== ZCCHC6 (ZCCHC6 protein) in Homo sapiens ==

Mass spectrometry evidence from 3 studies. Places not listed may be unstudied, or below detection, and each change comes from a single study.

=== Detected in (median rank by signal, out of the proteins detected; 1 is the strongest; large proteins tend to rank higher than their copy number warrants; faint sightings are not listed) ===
• NALM-6 cells	no. 2300 of 8100 (1 study)

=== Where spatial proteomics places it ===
• nucleus	NCI-H1975 cells, NCI-H2009 cells

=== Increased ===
• day 59 duct-like organoids vs day 13 pancreatic progenitors — pancreatic cells differentiated in vitro from human embryonic stem cell line HUES8 — 1.3× (n=3)